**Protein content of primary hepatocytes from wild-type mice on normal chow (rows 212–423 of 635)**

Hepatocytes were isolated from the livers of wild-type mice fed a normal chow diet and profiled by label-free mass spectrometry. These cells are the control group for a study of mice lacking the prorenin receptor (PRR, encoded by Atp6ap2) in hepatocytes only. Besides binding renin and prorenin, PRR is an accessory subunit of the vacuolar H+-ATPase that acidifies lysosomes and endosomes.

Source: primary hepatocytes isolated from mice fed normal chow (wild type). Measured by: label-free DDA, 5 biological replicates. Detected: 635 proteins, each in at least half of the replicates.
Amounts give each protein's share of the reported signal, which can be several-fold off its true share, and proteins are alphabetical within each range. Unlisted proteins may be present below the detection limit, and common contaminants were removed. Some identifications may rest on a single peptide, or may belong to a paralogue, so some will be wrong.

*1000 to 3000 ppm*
Abcd3 (ATP-binding cassette sub-family D member 3)
Abhd14b (Protein ABHD14B)
Akr1a1 (Aldo_ket_red domain-containing protein)
Cs (Citrate synthase, mitochondrial)
Cyb5r3 (NADH-cytochrome b5 reductase 3)
Gstk1 (Glutathione S-transferase kappa 1)
Hsd3b5 (NADPH-dependent 3-keto-steroid reductase Hsd3b5)
Lap3 (Cytosol aminopeptidase)
Slc27a2 (Long-chain fatty acid transport protein 2)
Txn (Thioredoxin)

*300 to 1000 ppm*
Aadat (Kynurenine/alpha-aminoadipate aminotransferase, mitochondrial)
Acad11 (Acyl-CoA dehydrogenase family member 11)
Acad8 (Isobutyryl-CoA dehydrogenase, mitochondrial)
Acadsb (Acyl-Coenzyme A dehydrogenase, short/branched chain)
Acadvl (Very long-chain specific acyl-CoA dehydrogenase, mitochondrial)
Acly (CoA_binding domain-containing protein)
Acox2 (Acyl-coenzyme A oxidase)
Acsl5 (AMP-binding domain-containing protein)
Actn4 (Alpha-actinin-4)
Adk (Adenosine kinase)
Agxt (Serine--pyruvate aminotransferase)
Agxt2 (Agxt2 protein)
Aifm1 (Apoptosis-inducing factor 1, mitochondrial)
Ak3 (GTP:AMP phosphotransferase AK3, mitochondrial)
Akr1c14 (3-alpha-hydroxysteroid dehydrogenase type 1)
Alb (Albumin)
Aldh5a1 (Succinate-semialdehyde dehydrogenase, mitochondrial)
Aldh8a1 (2-aminomuconic semialdehyde dehydrogenase)
Aldh9a1 (Gamma-aminobutyraldehyde dehydrogenase)
Amdhd1 (Probable imidazolonepropionase)
Atp1a1 (Sodium/potassium-transporting ATPase subunit alpha-1)
Atp5mk (ATP synthase F(0) complex subunit k, mitochondrial)
Bphl (Serine hydrolase BPHL)
C1qbp (Complement component 1 Q subcomponent-binding protein, mitochondrial)
Ceacam1 (Carcinoembryonic antigen-related cell adhesion molecule 1)
Ces2c (Acylcarnitine hydrolase)
Ces2e (Pyrethroid hydrolase Ces2e)
Cfl1 (Cofilin-1)
Chdh (Choline dehydrogenase, mitochondrial)
Cisd1 (CDGSH iron-sulfur domain-containing protein 1)
Cth (Cystathionine gamma-lyase)
Ctsb (Cathepsin B)
Cyc1 (Cytochrome c1, heme protein, mitochondrial)
Cyp1a2 (Cytochrome P450 1A2)
Cyp27a1 (Cyp27a1 protein)
Cyp2a12 (Cytochrome P450 2A12)
Cyp2a5 (Cyp2a5 protein)
Cyp2c54 (Cytochrome P450 2C54)
Cyp2d22 (Cytochrome P450, family 2, subfamily d, polypeptide 22)
Cyp2d26 (Cytochrome P450 2D26)
Cyp2d9 (Cytochrome P450 2D9)
Cyp3a11 (Cytochrome P450, family 3, subfamily a, polypeptide 11)
Cyp7b1 (Uncharacterized protein)
Dad1 (Dolichyl-diphosphooligosaccharide--protein glycosyltransferase subunit DAD1)
Dbt (Lipoamide acyltransferase component of branched-chain alpha-keto acid dehydrogenase complex, mitochondrial)
Dhrs1 (Dehydrogenase/reductase SDR family member 1)
Dhrs4 (Uncharacterized protein)
Dld (Dihydrolipoyl dehydrogenase, mitochondrial)
Dlst (Dihydrolipoyllysine-residue succinyltransferase component of 2-oxoglutarate dehydrogenase complex, mitochondrial)
Dstn (Destrin)
Ebp (3-beta-hydroxysteroid-Delta(8),Delta(7)-isomerase)
Ech1 (Delta(3,5)-Delta(2,4)-dienoyl-CoA isomerase, mitochondrial)
Echdc2 (Enoyl-CoA hydratase domain-containing protein 2, mitochondrial)
Eci2 (Enoyl-CoA delta isomerase 2, mitochondrial)
Eef1d (Elongation factor 1-delta)
Eef1g (Elongation factor 1-gamma)
Eef2 (Elongation factor 2)
Eif4a1 (Uncharacterized protein)
Esd (S-formylglutathione hydrolase)
Ethe1 (Persulfide dioxygenase ETHE1, mitochondrial)
Fasn (Fatty acid synthase)
Fdx1 (Fdx1 protein)
Glo1 (Lactoylglutathione lyase)
Gls2 (Glutaminase liver isoform, mitochondrial)
Got1 (Aspartate aminotransferase, cytoplasmic)
Gpd1 (Glycerol-3-phosphate dehydrogenase)
Gpi (Glucose-6-phosphate isomerase)
Grhpr (Glyoxylate reductase/hydroxypyruvate reductase)
Grn (Uncharacterized protein)
Gulo (L-gulonolactone oxidase)
H1-2 (Histone H1.2)
H1-3 (Histone H1.3)
H1f0 (H15 domain-containing protein)
H2-Ke6 (H2-K region protein 6)
Haao (3-hydroxyanthranilate 3,4-dioxygenase)
Hacl1 (2-hydroxyacyl-CoA lyase 1)
Hgd (Homogentisate 1,2-dioxygenase)
Hint2 (Adenosine 5'-monophosphoramidase HINT2)
Hmgcl (Hydroxymethylglutaryl-CoA lyase, mitochondrial)
Hnrnpa2b1 (Heterogeneous nuclear ribonucleoprotein A2/B1)
Hnrnpk (Heterogeneous nuclear ribonucleoprotein K)
Hpd (4-hydroxyphenylpyruvate dioxygenase)
Hsd11b1 (Corticosteroid 11-beta-dehydrogenase isozyme 1)
Hsd17b13 (17-beta-hydroxysteroid dehydrogenase 13)
Hsd3b3 (3 beta-hydroxysteroid dehydrogenase/Delta 5-->4-isomerase type 3)
Hsp90aa1 (Heat shock protein HSP 90-alpha)
Idh2 (Isocitrate dehydrogenase [NADP], mitochondrial)
Immt (MICOS complex subunit MIC60)
Isoc2a (Isochorismatase domain-containing protein 2A)
Keg1 (Glycine N-acyltransferase-like protein Keg1)
Khk (Ketohexokinase)
Kmo (Kynurenine 3-monooxygenase)
Lactb2 (Endoribonuclease LACTB2)
Lasp1 (LIM and SH3 domain protein 1)
Ldhd (Probable D-lactate dehydrogenase, mitochondrial)
Lman1 (Protein ERGIC-53)
Maob (Amine oxidase [flavin-containing] B)
Mat1a (S-adenosylmethionine synthase isoform type-1)
Mccc1 (Methylcrotonoyl-CoA carboxylase subunit alpha, mitochondrial)
Mettl7a1 (AAM-B protein)
Mif (Macrophage migration inhibitory factor)
Mmut (Methylmalonyl-CoA mutase, mitochondrial)
Msra (Mitochondrial peptide methionine sulfoxide reductase)
Mtarc1 (Mitochondrial amidoxime-reducing component 1)
Mtarc2 (Mitochondrial amidoxime reducing component 2)
Mtch2 (Uncharacterized protein)
Mthfd1 (Uncharacterized protein)
Mup20 (Major urinary protein 20)
Myh9 (Myosin-9)
Naca (NAC-A/B domain-containing protein)
Ndrg2 (Protein NDRG2)
Ndufa10 (NADH dehydrogenase [ubiquinone] 1 alpha subcomplex subunit 10, mitochondrial)
Ndufa12 (NADH dehydrogenase [ubiquinone] 1 alpha subcomplex subunit 12)
Ndufa7 (NADH dehydrogenase [ubiquinone] 1 alpha subcomplex subunit 7)
Ndufb7 (NADH dehydrogenase [ubiquinone] 1 beta subcomplex subunit 7)
Ndufb9 (NADH dehydrogenase [ubiquinone] 1 beta subcomplex subunit 9)
Ndufs1 (Uncharacterized protein)
Ndufs2 (NADH dehydrogenase [ubiquinone] iron-sulfur protein 2, mitochondrial)
Ndufv2 (NADH dehydrogenase [ubiquinone] flavoprotein 2, mitochondrial)
Nit2 (Omega-amidase NIT2)
Nme1 (Nucleoside diphosphate kinase A)
Nme2 (Nucleoside diphosphate kinase)
Oat (Ornithine aminotransferase, mitochondrial)
Ogdh (2-oxoglutarate dehydrogenase, mitochondrial)
Park7 (Protein/nucleic acid deglycase DJ-1)
Pbld1 (Phenazine biosynthesis-like domain-containing protein 1)
Pbld2 (Phenazine biosynthesis-like domain-containing protein 2)
Pcbp1 (Poly(rC)-binding protein 1)
Pcca (Propionyl-CoA carboxylase alpha chain, mitochondrial)
Pccb (Pccb protein)
Pdhb (Pyruvate dehydrogenase E1 component subunit beta, mitochondrial)
Pdia4 (Protein disulfide-isomerase A4)
Pdia6 (Uncharacterized protein)
Pebp1 (Phosphatidylethanolamine-binding protein 1)
Pecr (Peroxisomal trans-2-enoyl-CoA reductase)
Pfn1 (Profilin)
Pgm1 (Phosphoglucomutase 2)
Pgrmc1 (Cytochrome b5 heme-binding domain-containing protein)
Pklr (Pyruvate kinase)
Pnp (Purine nucleoside phosphorylase)
Por (NADPH--cytochrome P450 reductase)
Ppib (Peptidyl-prolyl cis-trans isomerase B)
Prdx3 (Thioredoxin-dependent peroxide reductase, mitochondrial)
Psap (Uncharacterized protein)
Ptma (Prothymosin alpha)
Ptms (Ptms protein)
Pygl (Alpha-1,4 glucan phosphorylase)
Rack1 (Small ribosomal subunit protein RACK1)
Reep6 (Receptor expression-enhancing protein 6)
Rpl12 (Large ribosomal subunit protein uL11)
Rpl13 (60S ribosomal protein L13)
Rpl15 (Ribosomal protein L15)
Rpl18 (60S ribosomal protein L18)
Rpl23 (Large ribosomal subunit protein uL14)
Rpl3 (Large ribosomal subunit protein uL3)
Rpl4 (Large ribosomal subunit protein uL4)
Rpl7a (Large ribosomal subunit protein eL8)
Rplp0 (Large ribosomal subunit protein uL10)
Rplp1 (Large ribosomal subunit protein P1)
Rplp2 (Large ribosomal subunit protein P2)
Rpn1 (Dolichyl-diphosphooligosaccharide--protein glycosyltransferase subunit 1)
Rpn2 (Dolichyl-diphosphooligosaccharide--protein glycosyltransferase subunit 2)
Rps12 (Small ribosomal subunit protein eS12)
rps14 (Ribosomal protein S14)
Rps2 (40S ribosomal protein S2)
Rps26 (Small ribosomal subunit protein eS26)
Rps27 (40S ribosomal protein S27)
Rps3 (Small ribosomal subunit protein uS3)
Rps4x (40S ribosomal protein S4)
Rps5 (Small ribosomal subunit protein uS7)
Rps6 (Small ribosomal subunit protein eS6)
Rps8 (Small ribosomal subunit protein eS8)
Sds (L-serine dehydratase/L-threonine deaminase)
Sec14l2 (SEC14-like protein 2)
Sfxn1 (Sideroflexin-1)
Shmt1 (Serine hydroxymethyltransferase)
Slc25a1 (Tricarboxylate transport protein, mitochondrial)
Slc25a10 (Mitochondrial dicarboxylate carrier)
Slc25a20 (Solute carrier family 25 (Mitochondrial carnitine/acylcarnitine translocase), member 20)
Slc25a22 (Mitochondrial glutamate carrier 1)
Spr (Sepiapterin reductase)
Ssr4 (Translocon-associated protein subunit delta)
Stard10 (START domain-containing protein 10)
Sult2a8 (Sulfotransferase 2A8)
Suox (Sulfite oxidase, mitochondrial)
Taldo1 (Transaldolase)
Timm13 (Mitochondrial import inner membrane translocase subunit Tim13)
Timm8a1 (Mitochondrial import inner membrane translocase subunit Tim8 A)
Trap1 (Trap1 protein)
Tufm (Elongation factor Tu, mitochondrial)
Ugdh (UDP-glucose 6-dehydrogenase)
Ugp2 (Ugp2 protein)
Ugt2a3 (UDP-glucuronosyltransferase 2A3)
Ugt2b34 (UDP-glucuronosyltransferase)
Uqcrb (Cytochrome b-c1 complex subunit 7)
Vcp (Transitional endoplasmic reticulum ATPase)
Vdac2 (Voltage-dependent anion-selective channel protein 2)
Vdac3 (Uncharacterized protein)
Ywhae (14-3-3 protein epsilon)
Ywhag (14-3-3 protein gamma)
Ywhaq (14-3-3 protein theta)
Ywhaz (14-3-3 protein zeta/delta)